Title: Zinc fingers and homeoboxes protein 3 (ZHX3), Homo sapiens

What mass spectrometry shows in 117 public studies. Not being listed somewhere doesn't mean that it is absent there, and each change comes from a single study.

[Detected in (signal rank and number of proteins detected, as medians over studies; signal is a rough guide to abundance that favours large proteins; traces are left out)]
NCI-H2030 cells [no. 1100 of 6200 (1 study)]
Hs 578T cells [no. 1600 of 5500 (1 study)]
OVCAR-8 cells [no. 1900 of 6000 (1 study)]
peripheral blood AML blasts [no. 2500 of 5500 (1 study)]
T47D cells [no. 2400 of 4800 (1 study)]
1BR3-hTERT cells [no. 3300 of 7400 (1 study)]
iPSC-derived macrophages [no. 3800 of 9100 (1 study)]
HMC3 cells [no. 3800 of 8200 (1 study)]
hESC-derived organoids [no. 3600 of 7200 (1 study)]
ARPE-19 cells [no. 3900 of 8300 (1 study)]
MFM223 and MDA-MB-231 cells [no. 3600 of 6900 (1 study)]
BT-549 cells [no. 3100 of 4800 (1 study)]
LNCaP cells [no. 3500 of 6300 (1 study)]
peripheral blood leukemia cells [no. 3300 of 5500 (1 study)]
renal proximal tubular epithelial cells [no. 3900 of 7500 (1 study)]
renal proximal tubular epithelial cells (Homo sapiens with BK polyomavirus) [no. 4000 of 7500 (1 study)]
MCF-7 cells [no. 4100 of 7600 (10 studies, middle half 3200 to 4900)]
KBM-7 cells [no. 4200 of 7500 (1 study)]
BT-474 cells [no. 4200 of 7300 (2 studies, 2400 to 5900)]
cultured breast cell line [no. 4000 of 6900 (1 study)]
RC-K8 cells [no. 4300 of 7800 (1 study)]
pericytes (Homo sapiens with Severe acute respiratory syndrome coronavirus 2) [no. 4000 of 6500 (1 study)]
RKO cells [no. 4100 of 6600 (2 studies)]
SK-MEL-147 cells [no. 4500 of 8000 (1 study)]
pericytes (Homo sapiens with Human immunodeficiency virus 1 with Severe acute respiratory syndrome coronavirus 2) [no. 4100 of 6500 (1 study)]
ovarian clear cell carcinoma cells [no. 4000 of 6100 (1 study)]
MCF7 and T47D cells [no. 4400 of 7400 (1 study)]
bone marrow mesenchymal stem cells [no. 4300 of 7100 (1 study)]
HFFF-TERT fibroblasts (Homo sapiens with human cytomegalovirus) [no. 3900 of 5800 (1 study)]
1321N1 cells [no. 5400 of 11000 (1 study)]
liver [no. 4400 of 7000 (2 studies, 3600 to 5200)]
HEK293T cells [no. 4600 of 7700 (4 studies, 3600 to 6500)]
PC-3 cells [no. 4400 of 7000 (2 studies, 4000 to 4800)]
Jurkat cells [no. 4700 of 7600 (4 studies, 2900 to 6000)]
BLM cells [no. 4800 of 7700 (1 study)]
SUM159PT cells [no. 4500 of 6800 (2 studies, 4200 to 4800)]
iPSC-derived cardiomyocytes [no. 5000 of 8500 (2 studies, 3800 to 6300)]
fibroblasts (Homo sapiens with Murine respirovirus) [no. 4700 of 7300 (1 study)]
foreskin fibroblasts [no. 4700 of 7200 (1 study)]
pericytes [no. 4400 of 6500 (1 study)]
BT-20 cells [no. 5000 of 8100 (1 study)]
fibroblasts [no. 4800 of 7300 (1 study)]
iPSC-derived retinal pigment epithelium [no. 4900 of 7600 (1 study)]
K029A cells [no. 4600 of 6600 (1 study)]
MDA-MB-231 cells [no. 4800 of 7000 (6 studies, 2200 to 6400)]
HEK293 cells [no. 5200 of 8200 (3 studies, 3900 to 6700)]
kidney tubular epithelial cells [no. 5500 of 9200 (1 study)]
Calu-3 cells [no. 4900 of 7400 (1 study)]
OCI-Ly1 cells [no. 5200 of 7900 (1 study)]
LM2 cells [no. 5000 of 7400 (1 study)]
NCI-H1975 cells [no. 5200 of 7900 (1 study)]
U2OS cells [no. 5200 of 7800 (4 studies, 4400 to 7000)]
JJN-3 cells [no. 5400 of 8400 (1 study)]
LP-1 cells [no. 5300 of 8100 (1 study)]
Calu-3 cells (Homo sapiens with Severe acute respiratory syndrome coronavirus 2) [no. 5100 of 7400 (1 study)]
LPS141 cells [no. 5400 of 8200 (1 study)]
HT-1080 cells [no. 5600 of 8900 (1 study)]
NCI-H929 cells [no. 5500 of 8500 (1 study)]
urothelial cells [no. 5200 of 7500 (1 study)]
LS180 cells [no. 6300 of 11000 (1 study)]
urothelial cells (Homo sapiens with BK polyomavirus) [no. 5200 of 7500 (1 study)]
MDA-MB-468 cells [no. 6300 of 11000 (1 study)]
A375 cells [no. 5500 of 8100 (3 studies, 4100 to 5500)]
SK-MEL-28 cells [no. 6400 of 11000 (1 study)]
IMR-90 cells [no. 5700 of 8500 (1 study)]
TT cells [no. 5600 of 8100 (1 study)]
Merkel cell carcinoma xenograft tumor (Homo sapiens with Mus musculus) [no. 6500 of 11000 (1 study)]
OPM-2 cells [no. 5700 of 8100 (1 study)]
D283 Med cells [no. 6200 of 9600 (1 study)]
COR-L24 cells [no. 5900 of 8500 (1 study)]
HEK293 Flp-In cells [no. 5900 of 8400 (1 study)]
HCT116 cells [no. 6400 of 9900 (2 studies, 5800 to 6900)]
prostate cancer cells [no. 6400 of 9600 (1 study)]
Huh7 cells [no. 6800 of 10000 (2 studies, 6600 to 6900)]

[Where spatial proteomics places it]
nucleus [NCI-H1568 cells, NCI-H1975 cells, NCI-H2009 cells, NCI-H727 cells, HEK293 cells, SGBS preadipocytes]
nucleosol [HCC827 cells, MCF7 cells, NCI-H322 cells]

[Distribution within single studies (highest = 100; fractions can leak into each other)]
thyroid cancer cells 100, ovary cancer cell lines 94, prostate cancer cell lines 93, pleura cancer cell lines 88, down to biliary tract cancer cell lines 42
MCF7 cells 100, LCC2 cells 99, HCC1569 cells 95, SK-BR-3 cells 69, down to HCC1187 cells 50

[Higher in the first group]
embryoid bodies differentiated from human hi12 iPSCs vs human hi12 induced pluripotent stem cells; embryoid bodies vs iPSCs: 1.5× (n=3)
H9 human embryonic stem cells differentiating into induced neurons by NGN2 induction; day 1 vs day 0 of neuronal differentiation: 4.4× (n=2)
H9 human embryonic stem cells differentiating into induced neurons by NGN2 induction; day 2 vs day 0 of neuronal differentiation: 5.4× (n=2)
H9 human embryonic stem cells differentiating into induced neurons by NGN2 induction; day 4 vs day 0 of neuronal differentiation: 3.4× (n=2)
H9 human embryonic stem cells differentiating into induced neurons by NGN2 induction; day 6 vs day 0 of neuronal differentiation: 2.4× (n=2); this study has 3 more such comparisons
human iPSC-derived endothelial cells vs human induced pluripotent stem cells; iPSC-derived endothelial cells (day 21) vs undifferentiated iPSCs: quantified only in iEC (n=3)
human Ff-I01 iPSCs differentiated into hepatocyte-like cells in 2D culture; day 7 of differentiation vs day 0 iPSCs: 2.4× (n=3)
human Ff-I01 iPSCs differentiated into hepatocyte-like cells in 2D culture; day 9 of differentiation vs day 0 iPSCs: 2.9× (n=3)
human Ff-I01 iPSCs differentiated into hepatocyte-like cells in 2D culture; day 11 of differentiation vs day 0 iPSCs: 2.9× (n=3)
human Ff-I01 iPSCs differentiated into hepatocyte-like cells in 2D culture; day 13 of differentiation vs day 0 iPSCs: 3.1× (n=3); this study has 2 more such comparisons
human K029A melanoma cells; chronic BRAF-inhibitor resistant vs parental, both DMSO-treated: 2.2× (n=3)
human MCF7 breast cancer cells; tamoxifen-resistant (TAMR) vs parental, both serum-starved and unstimulated: 1.6× (n=3)
human MCF7 breast cancer cells; tamoxifen-resistant (TAMR) cells with 4-hydroxytamoxifen vs parental cells in normal medium: 1.7× (n=3)
human ReNcell neural stem cells differentiated into neurons; day 18 vs day 0 of neuronal induction, 2D culture: 1.6× (n=2)
human ReNcell neural stem cells differentiated into neurons; day 18 vs day 0 of neuronal induction, 3D culture: 1.4× (n=2)
tissue-engineered human veins; reconditioning with whole blood vs decellularized: 1.5× (n=15)

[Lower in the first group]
human 22Rv1 prostate cancer cells vs human RWPE-1 benign prostate epithelial cells; 22Rv1 prostate cancer cells vs benign RWPE-1 cells, both in MEM: 1.7× (n=3)
human A549 cells; influenza A virus infection (18 h) vs mock: 1.7× (n=3)
surgically resected breast tissue from patients with triple-negative breast cancer; triple-negative breast tumor vs matched adjacent non-tumor tissue: 2.4× (n=9)
cultured human cells; covalent PIN1 inhibitor CL41 vs DMSO: 1.4× (n=2)
cultured human cells; FBL knockdown vs scrambled control, 96 h: 1.4× (n=3)
patient-derived GNS166 glioma stem cells cultured as adherent neural stem cell cultures; 5 µM FRB56 vs untreated: 1.5× (n=4)
human HEK293 wild-type cells; hypoxia (1% O2, 1 week) vs normoxia (21% O2): quantified only in Normoxia (n=3)
human HEK293T cells; CerS6-Flag transfection vs empty vector: 2.1× (n=4)
human HEK293T cells; MG132 vs DMSO in complete medium: 1.9× (n=4)
human HEK293T cells; MLN4924 vs DMSO in complete medium: 1.6× (n=4)
human HEK293T cells; MG132 vs DMSO in cysteine-free medium: 1.9× (n=4)
human HepG2 cells; JMJD5 knockout vs wild type: 1.6× (n=3)
human HFFF-TERT telomerase-immortalised foreskin fibroblasts; MVA infection with cytosine arabinoside (18 h) vs mock-infected: 1.4× (n=2)
human HMC3 microglial cells; narciclasine (24 h) vs DMSO: 2.6× (n=3)
human HMC3 microglial cells; Torin2 (24 h) vs DMSO: 4× (n=3)
human HT-1080 fibrosarcoma cells; RSL3 vs vehicle (DMSO): 1.4× (n=3)
proliferative early-passage human IMR90 lung fibroblasts; Inflachromene (5 days) vs untreated: 1.7× (n=3)
human induced pluripotent stem cells 201B7 vs human dermal fibroblasts HDF1388 in culture; iPSC 201B7 vs parental dermal fibroblasts: quantified only in Fibroblasts (n=3)
human NGN3-inducible iPSC-derived neurons (NGN3m line) differentiated in culture; day 5 vs day 3 of doxycycline-induced NGN3 differentiation: quantified only in Day 3 (n=3)
human LNCaP cells; compound T (48 h) vs DMSO: 1.9× (n=3)
human NCI-H1944 lung adenocarcinoma cells; IFN-γ (48 h) vs no IFN-γ, both with negative control siRNA: 1.4× (n=3)
human NCI-H1944 lung adenocarcinoma cells; IFN-γ (48 h) vs no IFN-γ, both with PTP4A1 siRNA: 1.5× (n=3)
human PC3 cells; compound T (48 h) vs DMSO: 1.9× (n=3)
in vitro differentiated human SGBS adipocytes; 10 µM TBBPA vs DMSO (4 days): 1.5× (n=4)
in vitro differentiated human SGBS adipocytes; 10 µM TCBPA vs DMSO (4 days): 1.5× (n=4)
in vitro differentiated human SGBS adipocytes; 10 µM TBBPA vs DMSO (8 days): 2.6× (n=4)

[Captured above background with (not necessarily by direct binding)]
streptavidin pull-downs of biotinylated proteins from human AD-293 cells transiently expressing BirA* fusions, grown with biotin; BirA*-TLK2 pull-down vs BirA* alone: 4.2× (n=9)
BioID streptavidin pull-downs of BirA*-GR from human Flp-In T-REx 293 cells vs streptavidin pull-downs of BirA* control from human Flp-In T-REx 293 cells; BirA*-GR pull-down vs BirA* alone, both with dexamethasone: 5.6× (n=2)
anti-FLAG pull-downs from human HAP1 cells; HDAC1-FLAG pull-down vs control pull-down: quantified only in HDAC1-FLAG (n=3)
streptavidin pull-downs from human HEK293 cells; tLT330-BirA*Flag pull-down vs BirA*Flag alone: 6× (n=3)
GlcNAz click-chemistry pull-downs from human HEK293T cells; GlcNAz labeling vs no GlcNAz: 5.3× (n=3)
streptavidin pull-downs from human HEK293T cells transiently expressing BirA* fusion proteins; HDAC1-BirA* pull-down vs BirA*-NLS: 4.5× (n=3)
BioID streptavidin pull-downs from human HEK293T cells; TRMT112-BirA* pull-down vs eGFP-BirA*: 2.5× (n=5)
anti-FLAG pull-downs from human HepG2 cells stably transfected with a vector; FLAG-ZHX3-V5 pull-down vs empty vector pull-down, both with MG132: 49× (n=2)
streptavidin pull-downs of biotinylated proteins from human MRC-5/hTERT lung fibroblasts expressing TurboID fusions; IRF9-TurboID vs TurboID-GFP, both with IFN-α2 for 20 min: quantified only in IRF9 20 min (n=3)
streptavidin pull-downs of biotinylated proteins from human MRC-5/hTERT lung fibroblasts expressing TurboID fusions; IRF9-TurboID vs TurboID-GFP, both with IFN-α2 for 120 min: quantified only in IRF9 120 min (n=3)
neutravidin pull-downs of biotinylated proteins from human NB4 cells expressing BirA ligase; C/EBPα p42-BirA vs BirA alone: 6.5× (n=8)
neutravidin pull-downs of biotinylated proteins from human NB4 cells expressing BirA ligase; C/EBPα p30-BirA vs BirA alone: 2.9× (n=4)
streptavidin pull-downs from human U2OS cells expressing myc-BirA* constructs; myc-BirA*-TLE1 proximity labelling vs myc-BirA* alone: 2.2× (n=2)
RIME chromatin pull-downs from human VCaP cells; SUMO2/3 pull-down vs IgG control pull-down, vehicle-treated: quantified only in SUMO DMSO vehicle (n=3)

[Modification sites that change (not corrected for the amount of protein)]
S577 phosphorylation (Q9H4I2): human cardiac myocytes (HCM) in culture; 10% serum (10 min) vs untreated: 53× higher (n=4)
S604 phosphorylation (Q9H4I2): human ML-1 cells; 10% serum (10 min) vs untreated: 2.8× higher (n=4)
S604 phosphorylation (Q9H4I2): human SW-480 colorectal adenocarcinoma cells; LB-100 (4 µM, 12 h) vs untreated: 2.1× higher (n=4)
S680 phosphorylation (Q9H4I2): human retinal pigment epithelial cells; USP7 inhibitor (4 h) vs untreated: 1.7× higher (n=2)
S680 phosphorylation (Q9H4I2): human RPE-1 retinal pigment epithelial cells; DYRK1A(WT)-SFB overexpression vs parental: 1.9× higher (n=4)
S680 phosphorylation (Q9H4I2): human RPE-1 retinal pigment epithelial cells; kinase-dead DYRK1A(K188R)-SFB vs wild-type DYRK1A-SFB overexpression: 1.6× lower (n=4)
S899 phosphorylation (Q9H4I2): human OVCAR5 ovarian cancer cells; cisplatin for 24 h vs untreated, V5 control cells: quantified only in V5 untreated (n=4)
S899 phosphorylation (Q9H4I2): human RPE-1 retinal pigment epithelial cells; DYRK1A(WT)-SFB overexpression vs parental: 1.6× higher (n=4)
S927 phosphorylation (Q9H4I2): differentiated human SGBS adipocytes at day 12 vs human SGBS preadipocytes; differentiated adipocytes (solvent) vs preadipocytes: 2.4× higher (n=4)
S945 phosphorylation (Q9H4I2): human OVCAR5 ovarian cancer cells; cisplatin for 24 h vs untreated, V5-CT45 cells: quantified only in CT45 cisplatin 24h (n=4)
S945 phosphorylation (Q9H4I2): differentiated human SGBS adipocytes at day 12 vs human SGBS preadipocytes; differentiated adipocytes (solvent) vs preadipocytes: 1.7× lower (n=4)